## RBM39 (RNA-binding protein 39) in Homo sapiens (entries 1 to 263 of 1054)

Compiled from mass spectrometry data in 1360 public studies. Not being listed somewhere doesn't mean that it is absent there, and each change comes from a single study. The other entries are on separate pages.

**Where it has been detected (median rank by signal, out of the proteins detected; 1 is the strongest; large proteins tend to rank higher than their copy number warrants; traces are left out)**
• mammary xenograft tumor (Homo sapiens with Mus musculus) — #240 of 8100 (1 study)
• medulloblastoma tumor — #270 of 8300 (1 study)
• LP-1 cells — #270 of 8100 (1 study)
• OPM-2 cells — #270 of 8100 (1 study)
• Flp-In T-REx 293 cells — #290 of 8300 (1 study)
• TIG-3 cells — #290 of 6700 (1 study)
• AGS cells — #260 of 5300 (3 studies, 240 to 670)
• ventricular zone — #190 of 2600 (1 study)
• CHP-212 cells — #170 of 1900 (1 study)
• cortical plate — #210 of 2600 (1 study)
• OV231 cells — #380 of 7200 (1 study)
• medulloblastoma — #400 of 7700 (2 studies, 260 to 540)
• MEL202 R625G-DEG cells — #410 of 7900 (1 study)
• SNU-C5 cells (Homo sapiens with Escherichia coli) — #470 of 9100 (1 study)
• Flp-In 293 cells — #430 of 7700 (1 study)
• SNU-C5 cells — #440 of 8000 (1 study)
• HEK293 Flp-In cells — #460 of 8400 (1 study)
• trophectoderm-like cells — #490 of 8600 (1 study)
• BPH1 cells — #210 of 1600 (1 study)
• fibroblasts (Homo sapiens with Human betaherpesvirus 5) — #450 of 6900 (1 study)
• CD8+ CAR-T cells — #440 of 6400 (1 study)
• D283 Med cells — #540 of 9600 (1 study)
• AML blasts — #420 of 5800 (2 studies, 270 to 570)
• NCI-H660 cells — #540 of 9500 (1 study)
• HAP1 cells — #470 of 7000 (12 studies, middle half 380 to 670)
• neural stem cells — #510 of 8400 (2 studies, 490 to 540)
• LM2 cells — #480 of 7400 (1 study)
• H441 cells — #500 of 7600 (3 studies, 410 to 820)
• NLF cells — #340 of 3600 (1 study)
• COR-L24 cells — #530 of 8500 (1 study)
• cancer cell lines — #480 of 6900 (2 studies, 470 to 500)
• telencephalic organoids — #450 of 5900 (1 study)
• peripheral blood AML blasts — #440 of 5500 (1 study)
• NBL-S cells — #370 of 3900 (1 study)
• T-REx-293 cells — #500 of 7100 (2 studies, 480 to 520)
• breast cell lines — #290 of 2300 (1 study)
• acute myeloid leukemia cells — #400 of 4300 (1 study)
• OCI-Ly1 cells — #550 of 7900 (1 study)
• naive pluripotent stem cells — #410 of 4300 (1 study)
• PEO1 cells — #500 of 6300 (1 study)
• HD-MB03 cells — #410 of 4300 (2 studies, 370 to 460)
• lymphoma cell lines — #600 of 9100 (1 study)
• 1321N1 cells — #660 of 11000 (1 study)
• hESC-derived organoids — #540 of 7200 (1 study)
• DU145 cells — #510 of 6200 (2 studies, 400 to 620)
• cerebral organoids — #480 of 5400 (9 studies, middle half 410 to 800)
• HSB-2 cells — #380 of 3300 (1 study)
• T-ALL cells — #460 of 4800 (2 studies, 300 to 620)
• tumor — #520 of 6200 (1 study)
• VL-17A cells — #520 of 6100 (1 study)
• B-ALL cells — #280 of 1800 (1 study)
• low-grade serous ovarian cancer cells — #390 of 3400 (1 study)
• KYSE-270 cells — #610 of 8300 (1 study)
• striatum — #200 of 840 (1 study)
• HMy2.C1R cells — #590 of 7700 (1 study)
• embryonic stem cells — #570 of 7100 (6 studies, 490 to 790)
• SU.86.86 cells — #600 of 7900 (1 study)
• peripheral blood leukemia cells — #510 of 5600 (3 studies, 390 to 590)
• iPSC-derived cardiomyocyte differentiation culture — #450 of 4400 (1 study)
• HSC-6 cells — #390 of 3200 (1 study)
• DKFZ-BT66 cells — #520 of 5700 (1 study)
• HMC3 cells — #620 of 8100 (2 studies, 600 to 640)
• H1299 cells — #590 of 7300 (3 studies, 490 to 1300)
• WaGa cells (Homo sapiens with Merkel cell polyomavirus) — #450 of 4200 (1 study)
• HPB-ALL cells — #400 of 3200 (1 study)
• HEL92.1.7 cells — #530 of 5800 (1 study)
• iPSC-derived cardiac cells — #580 of 6800 (1 study)
• PeTa cells — #430 of 3700 (1 study)
• LM3 cells — #520 of 5300 (1 study)
• urothelial cells (Homo sapiens with BK polyomavirus) — #630 of 7500 (1 study)
• medial ganglionic eminence — #200 of 760 (1 study)
• HBLAK cells — #360 of 2400 (1 study)
• SCaBER cells — #540 of 5400 (1 study)
• MOLT-4 cells — #550 of 5600 (2 studies, 540 to 550)
• A673 cells — #560 of 5900 (2 studies, 320 to 810)
• KMS-34 cells — #500 of 4700 (1 study)
• MelJuSo cells — #530 of 5000 (2 studies, 370 to 680)
• 92-1 cells — #400 of 2900 (1 study)
• intermediate monocytes — #480 of 4100 (1 study)
• DKFZ-BT40 cells — #570 of 5600 (1 study)
• RKO cells — #570 of 5600 (8 studies, middle half 490 to 650)
• lateral ganglionic eminence — #210 of 770 (1 study)
• EOL-1 cells — #590 of 5900 (1 study)
• VCaP cells — #610 of 6300 (2 studies, 470 to 750)
• KARPAS-45 cells — #440 of 3400 (1 study)
• osteosarcoma cells — #650 of 7100 (1 study)
• neurons — #580 of 5800 (1 study)
• QBI-293 cells — #640 of 7000 (1 study)
• LPS141 cells — #630 of 6600 (1 study)
• CCRF-CEM cells — #470 of 3600 (1 study)
• SH-SY5Y cells — #660 of 7100 (15 studies, middle half 600 to 860)
• ALL-SIL cells — #450 of 3300 (1 study)
• iPSC-derived endothelial cells — #650 of 6700 (1 study)
• Calu-3 cells — #680 of 7400 (2 studies, 540 to 820)
• MKL-1 cells (Homo sapiens with Merkel cell polyomavirus) — #500 of 3900 (1 study)
• LS174T cells — #540 of 4700 (2 studies, 300 to 790)
• LOUCY cells — #480 of 3600 (1 study)
• A431/CCKBR cells — #470 of 3500 (1 study)
• K562 cells — #610 of 5900 (24 studies, middle half 520 to 820)
• SK-N-BE(2) cells (Homo sapiens with Human alphaherpesvirus 3) — #600 of 5600 (1 study)
• UT-7 cells — #610 of 5900 (1 study)
• Jurkat cells — #620 of 5900 (18 studies, middle half 530 to 830)
• pancreatic cancer cells — #640 of 6300 (3 studies, 620 to 930)
• P12-ICHIKAWA cells — #460 of 3300 (1 study)
• urothelial cells — #700 of 7500 (1 study)
• Ewing sarcoma xenograft tumors (Homo sapiens with Mus musculus) — #600 of 5600 (1 study)
• HepG2 cells — #640 of 6200 (19 studies, middle half 560 to 900)
• cultured cancer cells — #740 of 8300 (1 study)
• iPSC-derived neuronal cells — #710 of 7600 (1 study)
• SK-N-BE(2) cells — #660 of 6600 (2 studies, 640 to 690)
• neural progenitor cells — #620 of 5700 (5 studies, 470 to 710)
• vertebra — #620 of 5700 (1 study)
• pluripotent stem cells — #620 of 5600 (1 study)
• liver metastasis — #690 of 7000 (1 study)
• double-positive cells — #630 of 5800 (1 study)
• iPSC-derived podocytes — #480 of 3400 (1 study)
• IGROV1 cells — #600 of 5200 (1 study)
• OV81.2 cells — #700 of 7200 (1 study)
• SW1990 cells — #700 of 7000 (1 study)
• kidney organoids — #520 of 3800 (2 studies, 490 to 540)
• HEK293T cells — #600 of 5100 (48 studies, middle half 460 to 770)
• A2780 cells — #660 of 6100 (4 studies, 300 to 820)
• RS4;11 cells — #640 of 5800 (1 study)
• BE(2)-C cells — #620 of 5400 (2 studies, 510 to 730)
• HEK293A cells — #560 of 4400 (1 study)
• prostate cancer cells — #570 of 4500 (4 studies, 470 to 710)
• BLM cells — #740 of 7700 (1 study)
• NT2-D1 cells — #590 of 4800 (1 study)
• ML-2 cells — #650 of 5800 (1 study)
• NCI-H23 cells — #630 of 5400 (2 studies, 390 to 860)
• cerebellar cortex — #240 of 790 (1 study)
• vertebra bone marrow — #630 of 5400 (1 study)
• A549-hACE2 cells (Homo sapiens with Severe acute respiratory syndrome coronavirus 2) — #700 of 6700 (1 study)
• C-28/I2 cells — #530 of 3800 (1 study)
• NB4 cells — #600 of 4900 (2 studies, 480 to 720)
• TEX cells — #710 of 6800 (1 study)
• induced pluripotent stem cells — #720 of 7000 (20 studies, middle half 520 to 890)
• U937 cells — #630 of 5400 (6 studies, 620 to 1300)
• renal proximal tubular epithelial cells (Homo sapiens with BK polyomavirus) — #750 of 7500 (1 study)
• pelvis bone marrow — #640 of 5500 (1 study)
• LS180 cells — #910 of 11000 (1 study)
• HEK293 cells — #630 of 5300 (54 studies, middle half 500 to 720)
• NALM-6 cells — #790 of 8100 (1 study)
• A549-hACE2 cells — #720 of 6700 (1 study)
• SEM cells — #790 of 8100 (1 study)
• MOLM-13 cells — #610 of 4800 (4 studies, 320 to 830)
• DAOY cells — #680 of 5900 (2 studies, 610 to 740)
• IMR-32 cells — #490 of 3200 (1 study)
• A375 cells — #650 of 5500 (15 studies, middle half 530 to 830)
• iPSC-derived retinal pigment epithelium — #770 of 7600 (1 study)
• SK-MEL-28 cells — #740 of 7000 (2 studies, 690 to 780)
• glioma stem cells — #740 of 7000 (3 studies, 420 to 1100)
• gastric cancer cell lines — #770 of 7500 (1 study)
• Ramos cells — #600 of 4500 (5 studies, 540 to 2600)
• OMM2.3 cells — #510 of 3300 (1 study)
• embryo — #310 of 1200 (1 study)
• colon cancer cells — #700 of 6100 (1 study)
• renal proximal tubular epithelial cells — #780 of 7500 (1 study)
• Burkitt lymphoma tumor — #630 of 4900 (1 study)
• KBM-7 cells — #780 of 7500 (1 study)
• SCC-25 cells — #520 of 3300 (1 study)
• MM6 cells — #700 of 5900 (1 study)
• EA.hy926 cells — #800 of 7900 (2 studies, 470 to 1100)
• SUP-T1 cells — #470 of 2700 (2 studies, 390 to 550)
• cerebellar white matter — #270 of 890 (1 study)
• RPMI-8226 cells — #640 of 4900 (3 studies, 560 to 860)
• MIA PaCa-2 cells — #660 of 5200 (12 studies, middle half 580 to 770)
• KG-1a cells — #710 of 6000 (1 study)
• SIG-M5 cells — #700 of 5800 (1 study)
• H4 cells — #660 of 5100 (1 study)
• OCI-AML2 cells — #670 of 5200 (2 studies, 510 to 830)
• RC-K8 cells — #820 of 7800 (1 study)
• SK-MEL-147 cells — #820 of 8000 (1 study)
• Caco-2 cells (Homo sapiens with Severe acute respiratory syndrome coronavirus 2) — #660 of 5100 (4 studies, 500 to 790)
• 1411H cells — #420 of 2100 (1 study)
• PSN1 cells — #870 of 8900 (1 study)
• SET-2 cells — #710 of 5900 (1 study)
• iPS cells — #540 of 3400 (5 studies, 300 to 820)
• pelvis — #680 of 5400 (1 study)
• Ewing sarcoma cells — #790 of 7300 (1 study)
• naive T cells — #680 of 5400 (1 study)
• MV4-11 cells — #740 of 6300 (6 studies, 400 to 970)
• HK-2 cells — #630 of 4600 (2 studies, 470 to 800)
• iPSC-derived neurons — #760 of 6800 (6 studies, 310 to 1900)
• A549 cells (Homo sapiens with Human adenovirus C serotype 5) — #700 of 5600 (1 study)
• SeAx cells — #550 of 3500 (1 study)
• exocrine pancreas — #710 of 5800 (2 studies, 700 to 720)
• SF188 cells — #490 of 2800 (1 study)
• AC16 cells — #760 of 6500 (2 studies, 650 to 870)
• brain organoids (Homo sapiens with Oropouche virus) — #680 of 5200 (1 study)
• RD cells — #830 of 7700 (2 studies, 800 to 860)
• A375R cells — #710 of 5600 (1 study)
• 22Rv1 cells — #680 of 5100 (8 studies, middle half 570 to 720)
• SD-1 cells — #720 of 5700 (1 study)
• Hs 578T cells — #720 of 5600 (2 studies, 710 to 720)
• Huh1 cells — #730 of 5900 (2 studies, 600 to 860)
• NCI-H2030 cells — #720 of 5600 (2 studies, 680 to 760)
• HT-29 cells — #810 of 7100 (6 studies, 390 to 1300)
• SW1463 cells — #890 of 8600 (1 study)
• N/TERT-1 keratinocytes — #800 of 6900 (1 study)
• stem cell-derived islets — #660 of 4700 (1 study)
• SK-MEL-2 cells — #790 of 6600 (1 study)
• TT cells — #880 of 8100 (1 study)
• 293T cells (Homo sapiens with Severe acute respiratory syndrome coronavirus 2) — #850 of 7600 (1 study)
• diffuse intrinsic pontine glioma cells — #500 of 2600 (1 study)
• CD34+ hematopoietic stem/progenitor cells — #820 of 7000 (1 study)
• Merkel cell carcinoma xenograft tumor (Homo sapiens with Mus musculus) — #1000 of 11000 (1 study)
• SW620 cells — #710 of 5000 (6 studies, 340 to 950)
• BeWo b30 cells — #630 of 4000 (1 study)
• memory T cells — #740 of 5500 (1 study)
• BxPC-3 cells — #580 of 3300 (3 studies, 570 to 890)
• 1BR3-hTERT cells — #860 of 7400 (1 study)
• spleen — #570 of 3200 (1 study)
• pluripotent stem cell-derived neurons — #640 of 4100 (1 study)
• THP-1 cells — #670 of 4400 (18 studies, middle half 550 to 850)
• AMO-1 cells — #630 of 3900 (2 studies, 510 to 750)
• 293T cells — #740 of 5400 (2 studies, 640 to 840)
• SKM-1 cells — #780 of 6000 (1 study)
• Huh7 cells — #820 of 6500 (14 studies, middle half 760 to 940)
• OECM-1 cells — #830 of 6700 (1 study)
• MDA-MB-468 cells — #760 of 5600 (5 studies, 680 to 1500)
• A549 cells (Homo sapiens with Simian adenovirus Y25 with Severe acute respiratory syndrome coronavirus 2) — #810 of 6400 (1 study)
• CD34+ bone marrow cells — #650 of 4100 (1 study)
• leukemic stem/progenitor cells — #900 of 7800 (1 study)
• proximal tubular epithelial cells — #810 of 6400 (1 study)
• bladder cancer cell lines — #710 of 4900 (1 study)
• OVSAHO cells — #720 of 5000 (1 study)
• mobilized peripheral blood CD34+ cells — #940 of 8300 (1 study)
• aortic smooth muscle cells — #750 of 5300 (1 study)
• OCI-AML5 cells — #790 of 5900 (1 study)
• iPSC-derived neural cells — #940 of 8300 (1 study)
• MOLT-16 cells — #600 of 3400 (1 study)
• PNT1A cells — #750 of 5300 (1 study)
• LS1034 cells — #920 of 7900 (1 study)
• MAST109 cells — #970 of 8700 (1 study)
• brain endothelial cells — #960 of 8500 (1 study)
• MD55A3 cells — #910 of 7700 (1 study)
• PLB-985 cells — #800 of 5900 (1 study)
• giant cell tumor of bone cells — #880 of 7000 (1 study)
• PL-21 cells — #800 of 5700 (1 study)
• SW480 cells — #860 of 6700 (8 studies, middle half 740 to 940)
• AML cells — #810 of 5800 (4 studies, 620 to 1100)
• KM12L4a cells — #800 of 5600 (1 study)
• lymphoblastoid cells — #640 of 3600 (2 studies, 530 to 740)
• LNCaP cells — #750 of 5000 (8 studies, middle half 680 to 840)
• H460 cells — #740 of 4800 (2 studies, 640 to 830)
• skin tumor — #860 of 6500 (1 study)
• colorectal adenoma — #770 of 5200 (2 studies, 560 to 980)
• CD4+CCR6+ T cells — #760 of 5000 (1 study)
• oral squamous cell carcinoma — #720 of 4600 (1 study)
• Panc 10.05 cells — #790 of 5500 (1 study)
• EBC-1 cells — #760 of 5000 (2 studies, 580 to 940)
• HUVEC-CS cells — #830 of 5900 (1 study)
• U1 cells (Homo sapiens with Human immunodeficiency virus 1) — #860 of 6400 (1 study)
• ME-1 cells — #820 of 5800 (1 study)
• iPSC-derived dopaminergic neurons — #1000 of 8800 (1 study)
• PC-3 and PC-3M cells — #550 of 2600 (1 study)
• THP-1 cells (Homo sapiens with Semliki Forest virus) — #760 of 4900 (1 study)
• OE33 cells — #730 of 4600 (2 studies, 540 to 930)
• T2 cells — #740 of 4700 (1 study)
• peripheral blood mononuclear cells — #840 of 5900 (5 studies, 590 to 1200)
• U2OS cells — #780 of 5200 (18 studies, middle half 630 to 1000)
• iPSC-derived midbrain progenitor cells — #900 of 6700 (1 study)